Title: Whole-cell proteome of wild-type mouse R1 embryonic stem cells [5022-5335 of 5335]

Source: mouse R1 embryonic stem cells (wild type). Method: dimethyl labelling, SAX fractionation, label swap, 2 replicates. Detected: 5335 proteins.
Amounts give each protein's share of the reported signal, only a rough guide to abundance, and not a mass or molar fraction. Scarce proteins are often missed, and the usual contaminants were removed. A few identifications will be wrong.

{"gene": "Mdc1", "abundance (ppm)": 1.1}
{"gene": "Bcl2l14", "abundance (ppm)": 1.1}
{"gene": "Kif18a", "abundance (ppm)": 1.1}
{"gene": "Fry", "abundance (ppm)": 1.1}
{"gene": "Haus8", "abundance (ppm)": 1.1}
{"gene": "Hectd4", "abundance (ppm)": 1.1}
{"gene": "Nxn", "abundance (ppm)": 1.1}
{"gene": "Styxl2", "abundance (ppm)": 1.1}
{"gene": "Tpbg", "abundance (ppm)": 1.1}
{"gene": "Abcc1", "abundance (ppm)": 1.1}
{"gene": "Ston2", "abundance (ppm)": 1.1}
{"gene": "Fat1", "abundance (ppm)": 1.1}
{"gene": "Gon7", "abundance (ppm)": 1.1}
{"gene": "Prr12", "abundance (ppm)": 1.1}
{"gene": "Fam107b", "abundance (ppm)": 1.1}
{"gene": "Ift74", "abundance (ppm)": 1.1}
{"gene": "Yju2b", "abundance (ppm)": 1.1}
{"gene": "Klhdc10", "abundance (ppm)": 1.1}
{"gene": "Kif13a", "abundance (ppm)": 1.1}
{"gene": "Heatr5a", "abundance (ppm)": 1}
{"gene": "Cdc42bpg", "abundance (ppm)": 1}
{"gene": "Npat", "abundance (ppm)": 1}
{"gene": "Arid4a", "abundance (ppm)": 1}
{"gene": "Stard4", "abundance (ppm)": 1}
{"gene": "Ahdc1", "abundance (ppm)": 1}
{"gene": "Itprid2", "abundance (ppm)": 1}
{"gene": "Pkp4", "abundance (ppm)": 1}
{"gene": "Zswim8", "abundance (ppm)": 1}
{"gene": "Mrpl9", "abundance (ppm)": 1}
{"gene": "Tbl1xr1", "abundance (ppm)": 1}
{"gene": "Tmem131", "abundance (ppm)": 1}
{"gene": "Agtrap", "abundance (ppm)": 1}
{"gene": "Szt2", "abundance (ppm)": 1}
{"gene": "Itfg2", "abundance (ppm)": 1}
{"gene": "Sbf2", "abundance (ppm)": 1}
{"gene": "Gripap1", "abundance (ppm)": 1}
{"gene": "Pibf1", "abundance (ppm)": 1}
{"gene": "Meak7", "abundance (ppm)": 1}
{"gene": "Bptf", "abundance (ppm)": 1}
{"gene": "C1galt1", "abundance (ppm)": 1}
{"gene": "Rufy2", "abundance (ppm)": 0.99}
{"gene": "Syvn1", "abundance (ppm)": 0.99}
{"gene": "Stambp", "abundance (ppm)": 0.99}
{"gene": "Derpc", "abundance (ppm)": 0.98}
{"gene": "Traf7", "abundance (ppm)": 0.98}
{"gene": "Med29", "abundance (ppm)": 0.98}
{"gene": "Cep63", "abundance (ppm)": 0.98}
{"gene": "Nbeal1", "abundance (ppm)": 0.97}
{"gene": "Wdr37", "abundance (ppm)": 0.97}
{"gene": "Hpdl", "abundance (ppm)": 0.97}
{"gene": "Prpf40b", "abundance (ppm)": 0.97}
{"gene": "Slc25a22", "abundance (ppm)": 0.97}
{"gene": "Dtnbp1", "abundance (ppm)": 0.96}
{"gene": "Pex6", "abundance (ppm)": 0.96}
{"gene": "Ttyh3", "abundance (ppm)": 0.95}
{"gene": "Hsd17b8", "abundance (ppm)": 0.94}
{"gene": "Ccdc77", "abundance (ppm)": 0.94}
{"gene": "G6pc3", "abundance (ppm)": 0.94}
{"gene": "Atn1", "abundance (ppm)": 0.92}
{"gene": "Jade3", "abundance (ppm)": 0.91}
{"gene": "Osbpl2", "abundance (ppm)": 0.9}
{"gene": "Cdk8", "abundance (ppm)": 0.9}
{"gene": "Plpp3", "abundance (ppm)": 0.9}
{"gene": "Ddhd2", "abundance (ppm)": 0.9}
{"gene": "Usp32", "abundance (ppm)": 0.9}
{"gene": "Arhgef12", "abundance (ppm)": 0.9}
{"gene": "Lrrc74a", "abundance (ppm)": 0.89}
{"gene": "Farp1", "abundance (ppm)": 0.88}
{"gene": "Pcbp3", "abundance (ppm)": 0.88}
{"gene": "Slc9a6", "abundance (ppm)": 0.88}
{"gene": "Oma1", "abundance (ppm)": 0.88}
{"gene": "Agpat4", "abundance (ppm)": 0.88}
{"gene": "Adam9", "abundance (ppm)": 0.87}
{"gene": "Shoc2", "abundance (ppm)": 0.87}
{"gene": "Slc38a9", "abundance (ppm)": 0.87}
{"gene": "Zbtb10", "abundance (ppm)": 0.86}
{"gene": "Zfp407", "abundance (ppm)": 0.86}
{"gene": "Cnn2", "abundance (ppm)": 0.86}
{"gene": "Isg20l2", "abundance (ppm)": 0.86}
{"gene": "Ralgapb", "abundance (ppm)": 0.85}
{"gene": "Cavin1", "abundance (ppm)": 0.85}
{"gene": "Vma12", "abundance (ppm)": 0.85}
{"gene": "Usp16", "abundance (ppm)": 0.85}
{"gene": "Gpn2", "abundance (ppm)": 0.84}
{"gene": "Rdh13", "abundance (ppm)": 0.84}
{"gene": "Amph", "abundance (ppm)": 0.84}
{"gene": "Fam133b", "abundance (ppm)": 0.84}
{"gene": "S100a1", "abundance (ppm)": 0.83}
{"gene": "Tecpr1", "abundance (ppm)": 0.83}
{"gene": "Taf4", "abundance (ppm)": 0.83}
{"gene": "Ap5z1", "abundance (ppm)": 0.82}
{"gene": "Cdr2", "abundance (ppm)": 0.82}
{"gene": "Supt20h", "abundance (ppm)": 0.82}
{"gene": "Hps5", "abundance (ppm)": 0.82}
{"gene": "Chid1", "abundance (ppm)": 0.81}
{"gene": "Togaram1", "abundance (ppm)": 0.8}
{"gene": "Hif1an", "abundance (ppm)": 0.8}
{"gene": "Abi2", "abundance (ppm)": 0.8}
{"gene": "Mrps18a", "abundance (ppm)": 0.79}
{"gene": "Numbl", "abundance (ppm)": 0.79}
{"gene": "Stk11ip", "abundance (ppm)": 0.79}
{"gene": "Fars2", "abundance (ppm)": 0.79}
{"gene": "Slc30a5", "abundance (ppm)": 0.79}
{"gene": "Fam83d", "abundance (ppm)": 0.79}
{"gene": "Khnyn", "abundance (ppm)": 0.79}
{"gene": "Mapk8ip3", "abundance (ppm)": 0.78}
{"gene": "Pstk", "abundance (ppm)": 0.78}
{"gene": "Vps54", "abundance (ppm)": 0.78}
{"gene": "Smyd4", "abundance (ppm)": 0.77}
{"gene": "Slain2", "abundance (ppm)": 0.77}
{"gene": "Tns1", "abundance (ppm)": 0.77}
{"gene": "Gtf2h3", "abundance (ppm)": 0.76}
{"gene": "Miga1", "abundance (ppm)": 0.76}
{"gene": "Pigx", "abundance (ppm)": 0.76}
{"gene": "Rc3h2/Rc3h1", "abundance (ppm)": 0.76}
{"gene": "Ypel5", "abundance (ppm)": 0.76}
{"gene": "Nom1", "abundance (ppm)": 0.76}
{"gene": "Sall1", "abundance (ppm)": 0.75}
{"gene": "Irf3", "abundance (ppm)": 0.75}
{"gene": "Nccrp1", "abundance (ppm)": 0.75}
{"gene": "Acd", "abundance (ppm)": 0.75}
{"gene": "Mllt10", "abundance (ppm)": 0.74}
{"gene": "Rab5b", "abundance (ppm)": 0.74}
{"gene": "Tmem38b", "abundance (ppm)": 0.73}
{"gene": "Rhog", "abundance (ppm)": 0.72}
{"gene": "Ap3b2", "abundance (ppm)": 0.72}
{"gene": "Cdc7", "abundance (ppm)": 0.72}
{"gene": "Ddx28", "abundance (ppm)": 0.71}
{"gene": "Nfkb1", "abundance (ppm)": 0.71}
{"gene": "Sh3tc1", "abundance (ppm)": 0.7}
{"gene": "Igfbp2", "abundance (ppm)": 0.69}
{"gene": "Lrp6", "abundance (ppm)": 0.69}
{"gene": "Csnk1d", "abundance (ppm)": 0.69}
{"gene": "Ttc17", "abundance (ppm)": 0.68}
{"gene": "Tubgcp6", "abundance (ppm)": 0.68}
{"gene": "Erbb2", "abundance (ppm)": 0.68}
{"gene": "Pltp", "abundance (ppm)": 0.67}
{"gene": "Cant1", "abundance (ppm)": 0.67}
{"gene": "Tmem120b", "abundance (ppm)": 0.66}
{"gene": "Znf326", "abundance (ppm)": 0.65}
{"gene": "Tdp1", "abundance (ppm)": 0.65}
{"gene": "Plekhm1", "abundance (ppm)": 0.65}
{"gene": "Dsp", "abundance (ppm)": 0.64}
{"gene": "Idnk", "abundance (ppm)": 0.64}
{"gene": "2410004B18Rik", "abundance (ppm)": 0.63}
{"gene": "Kdm2b", "abundance (ppm)": 0.63}
{"gene": "Sec22a", "abundance (ppm)": 0.63}
{"gene": "Pdxp", "abundance (ppm)": 0.63}
{"gene": "Napepld", "abundance (ppm)": 0.63}
{"gene": "Maged2", "abundance (ppm)": 0.63}
{"gene": "Rapgef6", "abundance (ppm)": 0.62}
{"gene": "Dpysl5", "abundance (ppm)": 0.62}
{"gene": "Sncg", "abundance (ppm)": 0.61}
{"gene": "Max", "abundance (ppm)": 0.61}
{"gene": "Rps6kb1", "abundance (ppm)": 0.61}
{"gene": "Myorg", "abundance (ppm)": 0.61}
{"gene": "Dtl", "abundance (ppm)": 0.61}
{"gene": "Traf2", "abundance (ppm)": 0.6}
{"gene": "Caprin2", "abundance (ppm)": 0.6}
{"gene": "Zbed6", "abundance (ppm)": 0.59}
{"gene": "Znf428", "abundance (ppm)": 0.59}
{"gene": "Ehmt2", "abundance (ppm)": 0.59}
{"gene": "Evi5", "abundance (ppm)": 0.59}
{"gene": "Fzr1", "abundance (ppm)": 0.58}
{"gene": "Usp33", "abundance (ppm)": 0.58}
{"gene": "Glt8d1", "abundance (ppm)": 0.58}
{"gene": "Med26", "abundance (ppm)": 0.58}
{"gene": "Tepsin", "abundance (ppm)": 0.57}
{"gene": "Fiz1", "abundance (ppm)": 0.57}
{"gene": "Aida", "abundance (ppm)": 0.57}
{"gene": "Lpin1", "abundance (ppm)": 0.57}
{"gene": "Bcs1l", "abundance (ppm)": 0.57}
{"gene": "Mroh1", "abundance (ppm)": 0.56}
{"gene": "Dalrd3", "abundance (ppm)": 0.56}
{"gene": "Bnip2", "abundance (ppm)": 0.56}
{"gene": "Utp14a", "abundance (ppm)": 0.55}
{"gene": "Zcchc4", "abundance (ppm)": 0.55}
{"gene": "Sirt5", "abundance (ppm)": 0.55}
{"gene": "Mprip", "abundance (ppm)": 0.55}
{"gene": "Plce1", "abundance (ppm)": 0.54}
{"gene": "Armcx4", "abundance (ppm)": 0.54}
{"gene": "Pip5k1a/Pip5k1b/Pip5k1c", "abundance (ppm)": 0.54}
{"gene": "Def8", "abundance (ppm)": 0.54}
{"gene": "Nefm", "abundance (ppm)": 0.54}
{"gene": "Foxred1", "abundance (ppm)": 0.53}
{"gene": "Cadm4", "abundance (ppm)": 0.53}
{"gene": "Nat9", "abundance (ppm)": 0.52}
{"gene": "Magi1", "abundance (ppm)": 0.52}
{"gene": "Sgtb", "abundance (ppm)": 0.52}
{"gene": "Etv6", "abundance (ppm)": 0.51}
{"gene": "Utf1", "abundance (ppm)": 0.51}
{"gene": "Asap2", "abundance (ppm)": 0.51}
{"gene": "Rnf216", "abundance (ppm)": 0.5}
{"gene": "Hsd17b14", "abundance (ppm)": 0.5}
{"gene": "Cdc45", "abundance (ppm)": 0.5}
{"gene": "Atp11c", "abundance (ppm)": 0.49}
{"gene": "Ssbp3", "abundance (ppm)": 0.48}
{"gene": "Cacna1a", "abundance (ppm)": 0.48}
{"gene": "Tmem165", "abundance (ppm)": 0.47}
{"gene": "Slc46a1", "abundance (ppm)": 0.47}
{"gene": "Khdc4", "abundance (ppm)": 0.47}
{"gene": "Dnph1", "abundance (ppm)": 0.46}
{"gene": "Gpatch2", "abundance (ppm)": 0.46}
{"gene": "Slc49a4", "abundance (ppm)": 0.46}
{"gene": "Uprt", "abundance (ppm)": 0.45}
{"gene": "Zbtb21", "abundance (ppm)": 0.45}
{"gene": "Sigirr", "abundance (ppm)": 0.45}
{"gene": "Shroom2", "abundance (ppm)": 0.43}
{"gene": "Pygo2", "abundance (ppm)": 0.43}
{"gene": "Fuca2", "abundance (ppm)": 0.43}
{"gene": "Mphosph8", "abundance (ppm)": 0.43}
{"gene": "Rpp25", "abundance (ppm)": 0.43}
{"gene": "Zfyve9", "abundance (ppm)": 0.42}
{"gene": "Snx8", "abundance (ppm)": 0.42}
{"gene": "Dot1l", "abundance (ppm)": 0.41}
{"gene": "Golt1b", "abundance (ppm)": 0.41}
{"gene": "Lmf1", "abundance (ppm)": 0.41}
{"gene": "Rce1", "abundance (ppm)": 0.41}
{"gene": "Cep95", "abundance (ppm)": 0.4}
{"gene": "Tmed8", "abundance (ppm)": 0.4}
{"gene": "Setd1b", "abundance (ppm)": 0.4}
{"gene": "Kdm5b", "abundance (ppm)": 0.4}
{"gene": "Agfg2", "abundance (ppm)": 0.4}
{"gene": "Mad2l2", "abundance (ppm)": 0.39}
{"gene": "Rab8b", "abundance (ppm)": 0.39}
{"gene": "Maf1", "abundance (ppm)": 0.39}
{"gene": "Jakmip1", "abundance (ppm)": 0.39}
{"gene": "R3hdm2", "abundance (ppm)": 0.38}
{"gene": "Scaper", "abundance (ppm)": 0.37}
{"gene": "Bbs2", "abundance (ppm)": 0.37}
{"gene": "Lrrfip1", "abundance (ppm)": 0.37}
{"gene": "Dtwd1", "abundance (ppm)": 0.37}
{"gene": "Arhgef25/Kalrn", "abundance (ppm)": 0.37}
{"gene": "Ccdc85c", "abundance (ppm)": 0.37}
{"gene": "Pank1", "abundance (ppm)": 0.37}
{"gene": "Stk10", "abundance (ppm)": 0.37}
{"gene": "Khdc3", "abundance (ppm)": 0.37}
{"gene": "Vcf1", "abundance (ppm)": 0.36}
{"gene": "Rtkn2", "abundance (ppm)": 0.36}
{"gene": "Ankrd49", "abundance (ppm)": 0.36}
{"gene": "Wdr76", "abundance (ppm)": 0.36}
{"gene": "Cop1", "abundance (ppm)": 0.36}
{"gene": "Lipt2", "abundance (ppm)": 0.35}
{"gene": "Alg9", "abundance (ppm)": 0.35}
{"gene": "Efcab7", "abundance (ppm)": 0.34}
{"gene": "Tnip1", "abundance (ppm)": 0.34}
{"gene": "Lsr", "abundance (ppm)": 0.34}
{"gene": "Itpkc", "abundance (ppm)": 0.34}
{"gene": "Inpp5d", "abundance (ppm)": 0.33}
{"gene": "Fam8a1", "abundance (ppm)": 0.33}
{"gene": "Suox", "abundance (ppm)": 0.32}
{"gene": "Cwc25", "abundance (ppm)": 0.32}
{"gene": "Acox3", "abundance (ppm)": 0.32}
{"gene": "Sharpin", "abundance (ppm)": 0.32}
{"gene": "Eif2s3y", "abundance (ppm)": 0.31}
{"gene": "Dop1a", "abundance (ppm)": 0.31}
{"gene": "Sulf2", "abundance (ppm)": 0.31}
{"gene": "Hsdl2", "abundance (ppm)": 0.3}
{"gene": "Chmp2b", "abundance (ppm)": 0.3}
{"gene": "Mcts2", "abundance (ppm)": 0.3}
{"gene": "Elf2", "abundance (ppm)": 0.28}
{"gene": "Parp4", "abundance (ppm)": 0.28}
{"gene": "Rpusd3", "abundance (ppm)": 0.28}
{"gene": "Gpsm2", "abundance (ppm)": 0.27}
{"gene": "Lemd2", "abundance (ppm)": 0.27}
{"gene": "Atp9b/Atp9a", "abundance (ppm)": 0.26}
{"gene": "Pik3cb", "abundance (ppm)": 0.25}
{"gene": "Ercc6l2", "abundance (ppm)": 0.25}
{"gene": "Hykk", "abundance (ppm)": 0.24}
{"gene": "Sdc1", "abundance (ppm)": 0.24}
{"gene": "Rnf115", "abundance (ppm)": 0.23}
{"gene": "Ccnd3", "abundance (ppm)": 0.23}
{"gene": "Tbc1d22b", "abundance (ppm)": 0.22}
{"gene": "Fmr1nb", "abundance (ppm)": 0.22}
{"gene": "Eef2kmt", "abundance (ppm)": 0.22}
{"gene": "Mtcl3", "abundance (ppm)": 0.21}
{"gene": "Arid3a", "abundance (ppm)": 0.21}
{"gene": "Mettl26", "abundance (ppm)": 0.21}
{"gene": "Irgq", "abundance (ppm)": 0.21}
{"gene": "Susd2", "abundance (ppm)": 0.21}
{"gene": "Tprn", "abundance (ppm)": 0.2}
{"gene": "Dync2i2", "abundance (ppm)": 0.2}
{"gene": "Slc35a1", "abundance (ppm)": 0.2}
{"gene": "Fahd2a", "abundance (ppm)": 0.19}
{"gene": "Sting1", "abundance (ppm)": 0.19}
{"gene": "Nopchap1", "abundance (ppm)": 0.19}
{"gene": "Mtmr10", "abundance (ppm)": 0.19}
{"gene": "Borcs6", "abundance (ppm)": 0.18}
{"gene": "Lmo7", "abundance (ppm)": 0.18}
{"gene": "Pkd2", "abundance (ppm)": 0.18}
{"gene": "Sumf1", "abundance (ppm)": 0.18}
{"gene": "Zeb1", "abundance (ppm)": 0.17}
{"gene": "Fbxo7", "abundance (ppm)": 0.16}
{"gene": "Lyn", "abundance (ppm)": 0.16}
{"gene": "Rad51c", "abundance (ppm)": 0.16}
{"gene": "Aff4", "abundance (ppm)": 0.14}
{"gene": "Scrn1", "abundance (ppm)": 0.13}
{"gene": "Lrch3", "abundance (ppm)": 0.13}
{"gene": "Abl2", "abundance (ppm)": 0.12}
{"gene": "Dop1b", "abundance (ppm)": 0.11}
{"gene": "Secisbp2", "abundance (ppm)": 0.11}
{"gene": "Trim3", "abundance (ppm)": 0.1}
{"gene": "Gtf3c6", "abundance (ppm)": 0.1}
{"gene": "Rmcs1", "abundance (ppm)": 0.1}
{"gene": "Sord", "abundance (ppm)": 0.098}
{"gene": "Peak1", "abundance (ppm)": 0.092}
{"gene": "Hps6", "abundance (ppm)": 0.09}
{"gene": "Rad51d", "abundance (ppm)": 0.08}
{"gene": "Crybg2", "abundance (ppm)": 0.073}
{"gene": "Nfatc3", "abundance (ppm)": 0.068}
{"gene": "Nsd1", "abundance (ppm)": 0.064}
{"gene": "Pcsk6", "abundance (ppm)": 0.055}
{"gene": "Rpain", "abundance (ppm)": 0.049}
{"gene": "Abl1", "abundance (ppm)": 0.045}